Metaproteome of a glycine-fed enhanced biological phosphorus removal reactor community (rows 1–452 of 1811)

Enhanced biological phosphorus removal relies on polyphosphate-accumulating bacteria such as Candidatus Accumulibacter, which take up carbon under anaerobic conditions and store phosphate as polyphosphate under aerobic conditions. Here a laboratory sequencing batch reactor was run with glycine as its only carbon source, and biomass was taken once the reactor had reached pseudo steady state. Proteins were identified against a database built from the reactor's own metagenome and annotated by their closest KEGG reference genes, so the organism code in each name shows the nearest relative in the reference set, not necessarily the organism that actually made the protein.

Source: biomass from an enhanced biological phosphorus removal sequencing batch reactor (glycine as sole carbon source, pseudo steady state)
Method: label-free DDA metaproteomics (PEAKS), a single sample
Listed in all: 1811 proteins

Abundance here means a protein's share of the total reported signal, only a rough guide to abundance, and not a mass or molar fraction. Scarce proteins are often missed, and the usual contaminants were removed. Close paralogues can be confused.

rank,gene,protein_name,share (%)
1,aus:IPK37_04400,cold shock protein,5.3
2,niv:JY500_13915,,3.9
3,aus:IPK37_05150,acetyl-CoA C-acetyltransferase,3.7
4,vei:Veis_0676,,2.5
5,aus:IPK37_17130,glycine cleavage system H protein,2.3
6,aav:Aave_3159,branched-chain amino acid transport system substrate-binding protein,2.3
7,aus:IPK37_07095,,2.2
8,agd:FRZ59_06730,,1.8
9,nia:A8C56_17715,,1.7
10,sbe:RAAC3_TM7C01G0113,type IV pilus assembly protein PilA,1.4
11,aus:IPK37_12310,,1.4
12,dco:SAMEA4475696_1830,aminomethyltransferase,1.3
13,dori:FH5T_01785,TonB-dependent starch-binding outer membrane protein SusC,1
14,chf:KTO58_14755,,1
15,dco:SAMEA4475696_1013,glycine hydroxymethyltransferase,0.92
16,ncb:C0V82_04280,iron complex outermembrane recepter protein,0.92
17,msa:Mycsm_01767,,0.8
18,hhy:Halhy_4033,,0.78
19,hhy:Halhy_6124,,0.76
20,aus:IPK37_12660,,0.72
21,dfe:Dfer_2720,,0.65
22,aus:IPK37_13715,,0.61
23,aus:IPK37_05400,catalase,0.58
24,cof:FOZ74_09500,,0.56
25,ctt:CtCNB1_4344,,0.53
26,chry:CEY12_15850,,0.5
27,aus:IPK37_12515,"succinate dehydrogenase / fumarate reductase, flavoprotein subunit",0.5
28,aus:IPK37_17925,electron transfer flavoprotein alpha subunit,0.48
29,vei:Veis_1304,,0.45
30,dco:SAMEA4475696_1672,glycine dehydrogenase,0.44
31,dco:SAMEA4475696_1979,dihydrolipoamide dehydrogenase,0.42
32,asf:SFBM_1398,elongation factor Tu,0.41
33,aus:IPK37_07260,peptidyl-prolyl cis-trans isomerase A (cyclophilin A),0.41
34,aus:IPK37_18370,aminomethyltransferase,0.4
35,rhoz:GXP67_36040,TonB-dependent starch-binding outer membrane protein SusC,0.38
36,aus:IPK37_12670,,0.37
37,aus:IPK37_12675,,0.37
38,aus:IPK37_17990,glyceraldehyde 3-phosphate dehydrogenase,0.36
39,pko:PKOR_10045,TonB-dependent starch-binding outer membrane protein SusC,0.35
40,aus:IPK37_17545,,0.35
41,parh:I5S86_22535,imipenem/basic amino acid-specific outer membrane pore,0.34
42,dori:FH5T_21870,TonB-dependent starch-binding outer membrane protein SusC,0.34
43,aus:IPK37_19450,,0.34
44,aus:IPK37_17155,glycine dehydrogenase,0.34
45,hhy:Halhy_4034,,0.34
46,pkt:AT984_16085,,0.33
47,aus:IPK37_12705,enolase,0.32
48,apah:KB221_02505,iron complex outermembrane recepter protein,0.32
49,aus:IPK37_02000,nickel superoxide dismutase,0.32
50,aus:IPK37_05260,,0.31
51,aus:IPK37_04370,phosphoenolpyruvate carboxykinase (GTP),0.31
52,aus:IPK37_13490,trehalose/maltose transport system substrate-binding protein,0.3
53,flc:KJS93_07770,,0.3
54,hhy:Halhy_1448,,0.29
55,cth:Cthe_0137,glyceraldehyde 3-phosphate dehydrogenase,0.29
56,aus:IPK37_19560,oligopeptide transport system substrate-binding protein,0.29
57,cst:CLOST_1296,glycine hydroxymethyltransferase,0.29
58,nft:FBF37_03460,,0.28
59,dco:SAMEA4475696_0799,,0.28
60,aus:IPK37_13270,elongation factor Tu,0.28
61,aus:IPK37_04425,,0.28
62,aus:IPK37_01620,methylmalonyl-CoA/ethylmalonyl-CoA epimerase,0.27
63,aus:IPK37_11005,glycine hydroxymethyltransferase,0.27
64,aoa:dqs_3428,,0.27
65,vei:Veis_3284,,0.26
66,aus:IPK37_17980,triosephosphate isomerase (TIM),0.25
67,sje:AAV35_011305,flagellin,0.25
68,aus:IPK37_16365,,0.24
69,svi:Svir_23200,,0.24
70,pol:Bpro_2411,branched-chain amino acid transport system substrate-binding protein,0.24
71,rdp:RD2015_4625,iron complex outermembrane recepter protein,0.23
72,dco:SAMEA4475696_1792,glyceraldehyde 3-phosphate dehydrogenase,0.22
73,dco:SAMEA4475696_0791,ribose transport system substrate-binding protein,0.22
74,app:CAP2UW1_1082,"OmpA-OmpF porin, OOP family",0.22
75,aus:IPK37_01270,ketol-acid reductoisomerase,0.22
76,aus:IPK37_14430,3-oxoacid CoA-transferase subunit A,0.22
77,aus:IPK37_19090,ubiquinol-cytochrome c reductase iron-sulfur subunit,0.22
78,aus:IPK37_04465,cysteine synthase,0.22
79,cej:GC089_01560,,0.22
80,nft:FBF37_00450,,0.22
81,aus:IPK37_11325,arabinogalactan oligomer / maltooligosaccharide transport system substrate-binding protein,0.21
82,aus:IPK37_09045,dipeptidase E,0.21
83,fln:FLA_2920,TonB-dependent starch-binding outer membrane protein SusC,0.21
84,dco:SAMEA4475696_1667,glycine cleavage system H protein,0.21
85,aus:IPK37_12520,"succinate dehydrogenase / fumarate reductase, iron-sulfur subunit",0.21
86,aus:IPK37_00520,thioredoxin-dependent peroxiredoxin,0.2
87,sml:Smlt2022,cold shock protein,0.2
88,otd:J1M35_15865,,0.2
89,jte:ASJ30_01030,"fructose-bisphosphate aldolase, class II",0.2
90,fls:GLV81_12140,nitrous-oxide reductase,0.2
91,amon:H9L24_16690,type IV pilus assembly protein PilA,0.2
92,aus:IPK37_05070,,0.2
93,aus:IPK37_17910,,0.2
94,thw:BMG03_18725,outer membrane protein OmpU,0.19
95,psn:Pedsa_0251,,0.19
96,ars:ADJ73_11110,oligopeptide transport system substrate-binding protein,0.19
97,aus:IPK37_15580,polyribonucleotide nucleotidyltransferase,0.19
98,app:CAP2UW1_2384,"succinate dehydrogenase / fumarate reductase, flavoprotein subunit",0.19
99,muc:MuYL_0234,,0.19
100,ctes:O987_03500,,0.19
101,kaq:L0B70_10275,,0.19
102,aus:IPK37_18840,phosphocarrier protein HPr,0.19
103,dar:Daro_3022,acetyl-CoA C-acetyltransferase,0.19
104,melm:C7H73_03215,elongation factor Tu,0.18
105,und:UNDKW_1139,,0.18
106,alkl:MM271_06745,putative membrane protein,0.18
107,fan:GENT5_07420,,0.18
108,aus:IPK37_03465,acetyl-CoA synthetase,0.18
109,kia:G8A07_11560,branched-chain amino acid transport system substrate-binding protein,0.18
110,hhy:Halhy_1175,,0.18
111,simp:C6571_04460,peptide/nickel transport system substrate-binding protein,0.18
112,bop:AXW83_11410,outer membrane immunogenic protein,0.17
113,aav:Aave_0336,elongation factor Tu,0.17
114,aus:IPK37_10520,"fructose-bisphosphate aldolase, class II",0.17
115,lxl:KDY119_03635,branched-chain amino acid transport system substrate-binding protein,0.17
116,aus:IPK37_14725,methylmalonyl-CoA carboxyltransferase 1.3S subunit,0.17
117,aus:IPK37_16815,crotonyl-CoA carboxylase/reductase,0.17
118,simp:C6571_04710,glutamate/aspartate transport system substrate-binding protein,0.17
119,otr:OTERR_27370,large subunit ribosomal protein L14,0.16
120,lim:L103DPR2_00464,large subunit ribosomal protein L14,0.16
121,bop:AXW83_09465,branched-chain amino acid transport system substrate-binding protein,0.16
122,rdp:RD2015_959,,0.16
123,noa:BKM31_18830,,0.16
124,kbe:J4771_05430,,0.16
125,dco:SAMEA4475696_0976,methylmalonyl-CoA/ethylmalonyl-CoA epimerase,0.16
126,rup:DTQ70_07335,,0.15
127,pol:Bpro_4449,elongation factor Tu,0.15
128,dco:SAMEA4475696_1101,L-lactate dehydrogenase complex protein LldE,0.15
129,cjg:NCTC13459_01685,"OmpA-OmpF porin, OOP family",0.15
130,aus:IPK37_19130,cytochrome c oxidase subunit II,0.15
131,ica:Intca_3590,L-serine dehydratase,0.15
132,thu:AC731_018380,,0.14
133,fln:FLA_2921,"starch-binding outer membrane protein, SusD/RagB family",0.14
134,flc:KJS93_02875,,0.14
135,ica:Intca_2923,immune inhibitor A,0.14
136,acra:BSY15_1167,,0.14
137,app:CAP2UW1_4354,F-type H+/Na+-transporting ATPase subunit alpha,0.14
138,vei:Veis_4075,branched-chain amino acid transport system substrate-binding protein,0.14
139,saal:L336_0381,,0.13
140,petr:QKW49_15080,glycine dehydrogenase subunit 2,0.13
141,amq:AMETH_5577,formaldehyde dismutase / methanol dehydrogenase,0.13
142,vpr:Vpar_0473,uncharacterized protein,0.13
143,fba:FIC_02318,TonB-dependent starch-binding outer membrane protein SusC,0.13
144,hhy:Halhy_4035,,0.13
145,sbe:RAAC3_TM7C01G0799,elongation factor Tu,0.13
146,slr:L21SP2_0633,branched-chain amino acid transport system substrate-binding protein,0.13
147,aus:IPK37_09670,acetyl-CoA C-acetyltransferase,0.13
148,rhoa:HZ993_02065,,0.13
149,hhy:Halhy_5802,,0.13
150,crm:K6119_17200,,0.13
151,bof:FQV39_10895,,0.13
152,metr:BSY238_2033,cation/acetate symporter,0.13
153,cjg:NCTC13459_01470,,0.12
154,ica:Intca_2915,arabinogalactan oligomer / maltooligosaccharide transport system substrate-binding protein,0.12
155,mlu:Mlut_00560,molecular chaperone DnaK,0.12
156,pkt:AT984_15030,,0.12
157,hhy:Halhy_4567,elongation factor Tu,0.12
158,eol:Emtol_2380,,0.12
159,cthd:CDO33_19485,peptide/nickel transport system substrate-binding protein,0.12
160,amon:H9L24_03320,branched-chain amino acid transport system substrate-binding protein,0.12
161,aus:IPK37_18730,aconitate hydratase,0.12
162,aus:IPK37_13305,large subunit ribosomal protein L2,0.12
163,aus:IPK37_09680,,0.12
164,ica:Intca_0310,phosphoenolpyruvate carboxykinase (GTP),0.11
165,aus:IPK37_01525,,0.11
166,cfae:LL667_06540,,0.11
167,saal:L336_0191,,0.11
168,hhy:Halhy_4870,,0.11
169,aus:IPK37_14740,methylmalonyl-CoA carboxyltransferase 5S subunit,0.11
170,miu:ABE85_18740,,0.11
171,aav:Aave_1387,FKBP-type peptidyl-prolyl cis-trans isomerase FkpA,0.11
172,aus:IPK37_15645,uncharacterized protein,0.11
173,dori:FH5T_21865,"starch-binding outer membrane protein, SusD/RagB family",0.11
174,sgn:SGRA_2046,,0.11
175,dco:SAMEA4475696_1791,phosphoglycerate kinase,0.1
176,app:CAP2UW1_3498,small subunit ribosomal protein S12,0.1
177,fle:KI610_01715,small subunit ribosomal protein S12,0.1
178,aus:IPK37_17570,,0.099
179,sgn:SGRA_0169,,0.098
180,alac:JYE50_05830,elongation factor Tu,0.098
181,aus:IPK37_17930,electron transfer flavoprotein beta subunit,0.098
182,cst:CLOST_1913,pyruvate-ferredoxin/flavodoxin oxidoreductase,0.098
183,cap:CLDAP_14800,elongation factor Tu,0.098
184,dco:SAMEA4475696_1335,methylmalonyl-CoA carboxyltransferase 5S subunit,0.097
185,aus:IPK37_02370,malate dehydrogenase,0.096
186,ntd:EGO55_19480,trimeric autotransporter adhesin,0.096
187,vg:11257453,,0.095
188,cbaf:JS518_14610,pyruvate-ferredoxin/flavodoxin oxidoreductase,0.095
189,aus:IPK37_13805,acetoacetyl-CoA reductase,0.093
190,sox:TM7x_02005,elongation factor Tu,0.092
191,pseb:EOK75_17185,,0.089
192,sbu:SpiBuddy_1425,sn-glycerol 3-phosphate transport system substrate-binding protein,0.089
193,phw:G7075_11390,succinyl-CoA synthetase alpha subunit,0.089
194,ars:ADJ73_16415,succinyl-CoA synthetase alpha subunit,0.089
195,aus:IPK37_02175,"acetyl-CoA/propionyl-CoA carboxylase, biotin carboxylase, biotin carboxyl carrier protein",0.089
196,aus:IPK37_17305,peptidylprolyl isomerase,0.088
197,dco:SAMEA4475696_0654,,0.088
198,aus:IPK37_12235,"diazepam-binding inhibitor (GABA receptor modulator, acyl-CoA-binding protein)",0.088
199,oho:Oweho_2044,,0.087
200,aus:IPK37_12005,basic membrane protein A and related proteins,0.087
201,aus:IPK37_13870,dodecin,0.087
202,dco:SAMEA4475696_1103,L-lactate dehydrogenase complex protein LldG,0.087
203,aus:IPK37_00730,propionyl-CoA synthetase,0.087
204,pkt:AT984_20545,iron complex outermembrane recepter protein,0.086
205,dsu:Dsui_0857,F-type H+/Na+-transporting ATPase subunit beta,0.084
206,fle:KI610_15060,malate dehydrogenase,0.083
207,plk:CIK06_25735,"superoxide dismutase, Fe-Mn family",0.083
208,als:DJ013_12235,,0.083
209,kib:RBB56_05000,multiple sugar transport system substrate-binding protein,0.082
210,aus:IPK37_19085,ubiquinol-cytochrome c reductase cytochrome c subunit,0.081
211,aus:IPK37_14050,dihydrolipoamide dehydrogenase,0.081
212,aus:IPK37_17165,diphosphate-dependent phosphofructokinase,0.081
213,aus:IPK37_19125,cytochrome c oxidase subunit I,0.08
214,ccz:CCALI_01146,ATP-dependent Clp protease ATP-binding subunit ClpC,0.08
215,ifn:GM661_15345,putative multiple sugar transport system substrate-binding protein,0.08
216,dco:SAMEA4475696_0344,,0.08
217,fls:GLV81_00770,,0.079
218,blq:L21SP5_02858,zinc protease,0.078
219,aus:IPK37_12955,NADH-quinone oxidoreductase subunit G,0.078
220,simp:C6571_06110,elongation factor G,0.078
221,csup:MTP09_10860,,0.077
222,ssyi:EKG83_29820,o-aminophenol oxidase,0.077
223,ica:Intca_1667,small subunit ribosomal protein S1,0.077
224,dco:SAMEA4475696_1805,small subunit ribosomal protein S1,0.077
225,eva:EIB75_15135,TonB-dependent starch-binding outer membrane protein SusC,0.076
226,fua:LVD17_20965,,0.076
227,aus:IPK37_17135,,0.076
228,wwe:P147_WWE3C01G0741,mannose-1-phosphate guanylyltransferase,0.074
229,aus:IPK37_02735,chaperonin GroES,0.074
230,dco:SAMEA4475696_0908,methylmalonyl-CoA mutase,0.074
231,aus:IPK37_18830,fructose PTS system EIIA component,0.073
232,aus:IPK37_09095,,0.073
233,mcl:MCCL_0521,glyceraldehyde 3-phosphate dehydrogenase,0.073
234,amon:H9L24_13420,branched-chain amino acid transport system substrate-binding protein,0.073
235,mela:C6568_09280,,0.072
236,bacc:BRDCF_p2067,,0.072
237,app:CAP2UW1_0123,"superoxide dismutase, Fe-Mn family",0.072
238,pseg:D3H65_11985,trimeric autotransporter adhesin,0.071
239,amon:H9L24_16715,succinyl-CoA synthetase alpha subunit,0.071
240,hhy:Halhy_4573,large subunit ribosomal protein L7/L12,0.07
241,aus:IPK37_14060,2-methylfumaryl-CoA hydratase,0.069
242,aus:IPK37_02115,propionyl-CoA carboxylase beta chain,0.069
243,tmz:Tmz1t_3282,polysaccharide biosynthesis/export protein,0.068
244,aus:IPK37_19035,,0.068
245,crm:K6119_00950,,0.068
246,deq:XM25_12995,trehalose/maltose transport system substrate-binding protein,0.068
247,aus:IPK37_08655,,0.068
248,alac:JYE50_09645,,0.067
249,aus:IPK37_11635,"catechol 2,3-dioxygenase",0.067
250,aus:IPK37_11875,putative ABC transport system permease protein,0.066
251,mbas:ALGA_2881,,0.066
252,hvl:MUN86_24035,,0.066
253,aus:IPK37_18185,small subunit ribosomal protein S1,0.066
254,xyk:GT347_13910,succinyl-CoA synthetase alpha subunit,0.065
255,saal:L336_0641,single-strand DNA-binding protein,0.064
256,bop:AXW83_05820,general L-amino acid transport system substrate-binding protein,0.064
257,ars:ADJ73_03030,phosphoenolpyruvate carboxykinase (GTP),0.064
258,dco:SAMEA4475696_0907,methylmalonyl-CoA mutase,0.064
259,aus:IPK37_05325,inositol transport system substrate-binding protein,0.064
260,fla:SY85_17840,TonB-dependent starch-binding outer membrane protein SusC,0.064
261,pol:Bpro_1796,"OmpA-OmpF porin, OOP family",0.063
262,hyr:BSY239_1786,"2,3,4,5-tetrahydropyridine-2,6-dicarboxylate N-succinyltransferase",0.062
263,asx:CDL62_13380,,0.062
264,yti:FNA67_13350,elongation factor Tu,0.062
265,dori:FH5T_05415,glutamate dehydrogenase (NADP+),0.061
266,aus:IPK37_16645,catalase,0.061
267,fcu:NOX80_00135,,0.061
268,dco:SAMEA4475696_0982,"1,4-alpha-glucan branching enzyme",0.061
269,aus:IPK37_14765,uncharacterized protein,0.061
270,aus:IPK37_04240,,0.06
271,dsu:Dsui_3528,acetolactate synthase I/III small subunit,0.06
272,gbr:Gbro_3125,,0.06
273,ctt:CtCNB1_3620,branched-chain amino acid transport system substrate-binding protein,0.06
274,aus:IPK37_01240,branched-chain amino acid aminotransferase,0.059
275,app:CAP2UW1_4056,cold shock protein,0.059
276,sox:TM7x_03225,molecular chaperone DnaK,0.058
277,dpy:BA022_09190,glutamine synthetase,0.058
278,csh:Closa_1527,glycine cleavage system H protein,0.057
279,aus:IPK37_11555,glycogen phosphorylase,0.057
280,aus:IPK37_01630,3-hydroxybutyryl-CoA dehydrogenase,0.057
281,aus:IPK37_02290,"methylmalonyl-CoA mutase, N-terminal domain",0.057
282,aus:IPK37_02525,succinyl-CoA synthetase beta subunit,0.056
283,aus:IPK37_02040,,0.056
284,abao:BEQ56_11045,multiple sugar transport system substrate-binding protein,0.056
285,cbac:JI75_02825,uncharacterized protein,0.056
286,fya:KMW28_24685,,0.056
287,ica:Intca_1201,"succinate dehydrogenase / fumarate reductase, iron-sulfur subunit",0.056
288,pdi:BDI_1517,,0.055
289,lby:Lbys_0384,,0.055
290,dco:SAMEA4475696_1102,L-lactate dehydrogenase complex protein LldF,0.054
291,app:CAP2UW1_2385,"succinate dehydrogenase / fumarate reductase, iron-sulfur subunit",0.054
292,ars:ADJ73_13195,NADH-dependent peroxiredoxin subunit C,0.053
293,aus:IPK37_01505,"1,4-alpha-glucan branching enzyme",0.053
294,app:CAP2UW1_3353,polyribonucleotide nucleotidyltransferase,0.053
295,qau:KI612_05630,K(+)-stimulated pyrophosphate-energized sodium pump,0.053
296,dpy:BA022_11410,,0.053
297,noq:LN652_20410,,0.052
298,ccom:I6K69_14230,aminomethyltransferase,0.052
299,app:CAP2UW1_0248,glutamine synthetase,0.052
300,aus:IPK37_18015,branched-chain amino acid transport system substrate-binding protein,0.052
301,cje:Cj1164c,uncharacterized protein,0.052
302,beb:AEM42_12540,iron complex outermembrane recepter protein,0.051
303,aus:IPK37_01805,L-lactate dehydrogenase complex protein LldE,0.051
304,pko:PKOR_10050,"starch-binding outer membrane protein, SusD/RagB family",0.051
305,dsu:Dsui_0374,elongation factor Tu,0.051
306,vap:Vapar_1696,,0.051
307,aus:IPK37_10365,,0.05
308,dco:SAMEA4475696_0422,peptidyl-prolyl cis-trans isomerase A (cyclophilin A),0.05
309,proq:P6M73_15150,,0.05
310,sace:GIY23_03795,,0.05
311,dco:SAMEA4475696_1334,methylmalonyl-CoA carboxyltransferase 12S subunit,0.049
312,taw:EI545_09710,outer membrane protein OmpU,0.049
313,arl:AFL94_04220,thioredoxin-dependent peroxiredoxin,0.049
314,rgu:A4W93_12795,electron transfer flavoprotein alpha subunit,0.049
315,proj:KDN43_09255,,0.048
316,roi:N4261_13130,,0.048
317,hhy:Halhy_4325,,0.048
318,aus:IPK37_13240,large subunit ribosomal protein L7/L12,0.048
319,dva:DAD186_10290,acyl carrier protein,0.048
320,dco:SAMEA4475696_2212,"succinate dehydrogenase / fumarate reductase, iron-sulfur subunit",0.048
321,melm:C7H73_12745,branched-chain amino acid transport system substrate-binding protein,0.047
322,aus:IPK37_13345,large subunit ribosomal protein L24,0.047
323,dco:SAMEA4475696_2340,flagellin,0.047
324,aus:IPK37_03525,,0.047
325,vei:Veis_2347,acetoacetyl-CoA reductase,0.046
326,pol:Bpro_0759,chaperonin GroEL,0.046
327,aus:IPK37_14095,,0.046
328,aus:IPK37_00740,D-lactate dehydrogenase,0.046
329,aus:IPK37_17865,3-phenylpropionate/trans-cinnamate dioxygenase ferredoxin component,0.046
330,nso:NIASO_10340,glyceraldehyde 3-phosphate dehydrogenase,0.046
331,phw:G7075_15020,phosphoenolpyruvate carboxykinase (GTP),0.045
332,vei:Veis_4397,flagellin,0.045
333,aus:IPK37_02520,succinyl-CoA synthetase alpha subunit,0.045
334,aus:IPK37_07760,,0.045
335,mhap:JFY71_07265,,0.044
336,aus:IPK37_16850,putative selenate reductase,0.044
337,aus:IPK37_13290,large subunit ribosomal protein L3,0.044
338,dco:SAMEA4475696_1739,,0.044
339,vei:Veis_2825,type IV pilus assembly protein PilY1,0.044
340,dpy:BA022_05375,TRAP-type transport system periplasmic protein,0.043
341,aus:IPK37_13235,large subunit ribosomal protein L10,0.043
342,oto:ADJ79_04530,glutamate/aspartate transport system substrate-binding protein,0.043
343,aus:IPK37_01935,acyl-CoA thioesterase I,0.043
344,apah:KB221_13990,,0.043
345,ngn:LCN96_25380,,0.043
346,aus:IPK37_01120,,0.042
347,aus:IPK37_19065,,0.042
348,aus:IPK37_12265,,0.042
349,vei:Veis_3218,acetyl-CoA synthetase,0.042
350,parh:I5S86_08945,"OmpA-OmpF porin, OOP family",0.042
351,chf:KTO58_19005,,0.041
352,simp:C6571_16115,acetoacetyl-CoA reductase,0.041
353,aus:IPK37_00965,putative multiple sugar transport system substrate-binding protein,0.041
354,aus:IPK37_17610,glucose-1-phosphate adenylyltransferase,0.041
355,roi:N4261_12905,,0.041
356,kia:G8A07_03105,F-type H+/Na+-transporting ATPase subunit beta,0.041
357,phw:G7075_13825,S-(hydroxymethyl)mycothiol dehydrogenase,0.04
358,ddf:DEFDS_1131,LemA protein,0.04
359,aus:IPK37_11560,3-hydroxybutyryl-CoA dehydrogenase,0.04
360,ctt:CtCNB1_1397,acetyl-CoA synthetase,0.04
361,amon:H9L24_00560,acetyl-CoA synthetase,0.04
362,aus:IPK37_13325,large subunit ribosomal protein L16,0.04
363,bsb:Bresu_3263,"OmpA-OmpF porin, OOP family",0.04
364,dpy:BA022_05390,aminomethyltransferase,0.04
365,aus:IPK37_13340,large subunit ribosomal protein L14,0.04
366,ars:ADJ73_08215,large subunit ribosomal protein L17,0.039
367,bei:GCM100_06520,large subunit ribosomal protein L17,0.039
368,svj:NQ490_00895,,0.039
369,saal:L336_0773,"two-component system, OmpR family, phosphate regulon response regulator PhoB",0.039
370,ccom:I6K69_14240,glycine dehydrogenase subunit 1,0.039
371,vei:Veis_2317,glycerol transport system substrate-binding protein,0.039
372,amon:H9L24_22050,electron transfer flavoprotein beta subunit,0.039
373,aus:IPK37_13605,,0.039
374,lmoi:VV02_10115,,0.039
375,aus:IPK37_13150,biotin transport system substrate-specific component,0.039
376,aus:IPK37_05245,citrate synthase,0.039
377,nso:NIASO_16830,,0.039
378,teh:GKE56_10275,adenylate kinase,0.039
379,aus:IPK37_00055,glutamate N-acetyltransferase / amino-acid N-acetyltransferase,0.039
380,dug:HH213_17635,iron complex outermembrane recepter protein,0.039
381,aus:IPK37_08445,dissimilatory sulfite reductase related protein,0.038
382,coy:HF329_17285,,0.038
383,simp:C6571_10620,uncharacterized protein,0.038
384,sox:TM7x_02045,elongation factor G,0.038
385,aus:IPK37_16905,pyruvate-ferredoxin/flavodoxin oxidoreductase,0.037
386,aus:IPK37_13430,DNA-directed RNA polymerase subunit alpha,0.037
387,emg:BBD33_13335,,0.037
388,mda:IPZ59_05135,phosphoenolpyruvate carboxykinase (GTP),0.037
389,aus:IPK37_08065,flagellar protein FliO/FliZ,0.037
390,fku:FGKAn22_18730,large subunit ribosomal protein L11,0.037
391,sbag:UW38_C0001G0848,glucose-6-phosphate 1-epimerase,0.036
392,vei:Veis_0149,,0.036
393,niv:JY500_03405,large subunit ribosomal protein L14,0.036
394,ajs:Ajs_4047,succinyl-CoA synthetase beta subunit,0.036
395,mcos:GM418_24155,,0.036
396,aus:IPK37_16900,dihydroorotate dehydrogenase (fumarate),0.036
397,saal:L336_0078,"1,4-alpha-glucan branching enzyme",0.036
398,paqa:K9V56_015000,,0.036
399,psu:Psesu_0743,iron complex outermembrane recepter protein,0.036
400,aus:IPK37_13485,"fumarate hydratase, class I",0.035
401,app:CAP2UW1_3919,acetoacetyl-CoA reductase,0.035
402,app:CAP2UW1_2387,citrate synthase,0.035
403,pvac:HC248_03526,,0.035
404,nia:A8C56_04880,,0.035
405,vei:Veis_0488,,0.035
406,aus:IPK37_02535,,0.035
407,shg:Sph21_4022,protease IV,0.035
408,cmiu:B1H56_02530,superoxide reductase,0.035
409,amon:H9L24_07285,thioredoxin 1,0.034
410,hhy:Halhy_3337,small subunit ribosomal protein S1,0.034
411,tro:trd_1952,peptide/nickel transport system substrate-binding protein,0.034
412,bei:GCM100_35780,thioredoxin 1,0.034
413,sbag:UW38_C0001G0876,,0.034
414,balb:M8231_12545,,0.034
415,pol:Bpro_4142,,0.034
416,saal:L336_0422,,0.033
417,aus:IPK37_02660,,0.033
418,dtn:DTL3_0872,,0.033
419,aba:Acid345_0445,,0.033
420,ica:Intca_2943,3-keto-5-aminohexanoate cleavage enzyme,0.033
421,kia:G8A07_01880,iron complex outermembrane recepter protein,0.033
422,sbag:UW38_C0001G0480,type IV pilus assembly protein PilA,0.032
423,saal:L336_0913,xylulose-5-phosphate/fructose-6-phosphate phosphoketolase,0.032
424,aus:IPK37_01035,,0.032
425,aus:IPK37_16380,2-isopropylmalate synthase,0.032
426,aus:IPK37_15540,nucleoside-diphosphate kinase,0.032
427,asl:Aeqsu_3225,,0.032
428,dar:Daro_3098,isocitrate lyase,0.032
429,nia:A8C56_15510,,0.032
430,aus:IPK37_17985,phosphoglycerate kinase,0.032
431,tmz:Tmz1t_3123,acetoacetyl-CoA reductase,0.032
432,dco:SAMEA4475696_0087,"superoxide dismutase, Fe-Mn family",0.031
433,app:CAP2UW1_1838,pyruvate dehydrogenase E1 component,0.031
434,app:CAP2UW1_2274,chaperonin GroEL,0.031
435,rta:Rta_04480,glycerol transport system substrate-binding protein,0.031
436,ars:ADJ73_15655,crotonyl-CoA reductase,0.031
437,dco:SAMEA4475696_0378,formate C-acetyltransferase,0.031
438,nso:NIASO_18650,,0.031
439,aus:IPK37_13215,transcription termination/antitermination protein NusG,0.031
440,vei:Veis_3951,branched-chain amino acid transport system substrate-binding protein,0.031
441,ars:ADJ73_06630,glutamate transport system substrate-binding protein,0.031
442,serw:FY030_02110,,0.031
443,dco:SAMEA4475696_2126,NADH-quinone oxidoreductase subunit G,0.031
444,aus:IPK37_06500,,0.031
445,teh:GKE56_11580,K(+)-stimulated pyrophosphate-energized sodium pump,0.031
446,aus:IPK37_06340,3-hydroxybutyryl-CoA dehydrogenase,0.03
447,aus:IPK37_07960,,0.03
448,fua:LVD17_20985,,0.03
449,mela:C6568_04900,peptide/nickel transport system substrate-binding protein,0.03
450,amon:H9L24_00285,putative tricarboxylic transport membrane protein,0.03
451,pkt:AT984_07635,polyribonucleotide nucleotidyltransferase,0.03
452,aus:IPK37_13425,small subunit ribosomal protein S4,0.03

Glycine breakdown is prominent near the top: glycine cleavage system H protein, aminomethyltransferase, glycine dehydrogenase, dihydrolipoamide dehydrogenase and glycine hydroxymethyltransferase all rank highly, as expected when glycine is the sole carbon source. Many abundant proteins have their closest match in Accumulibacter, and several TonB-dependent SusC-type outer membrane receptors point to Bacteroidetes-like community members. Many highly ranked entries have no functional annotation. Values are each protein's percentage of the total protein intensity in a single measurement, not absolute amounts.